# Plasmodium falciparum PF3D7_1418900 – ATP-dependent RNA helicase

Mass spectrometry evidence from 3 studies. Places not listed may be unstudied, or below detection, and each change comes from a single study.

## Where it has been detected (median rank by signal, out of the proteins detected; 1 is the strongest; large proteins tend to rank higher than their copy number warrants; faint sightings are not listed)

* gametocytes  #2100 of 4300 (1 study)
* cultured cells  #2300 of 3800 (2 studies, 2100 to 2600)
* asexual blood stage (Plasmodium falciparum with Homo sapiens)  #3200 of 5900 (1 study)

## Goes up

* Plasmodium falciparum parasites in cultured human red blood cells, whole cell lysate; GID2 knockout vs wild type: 2x (n=5)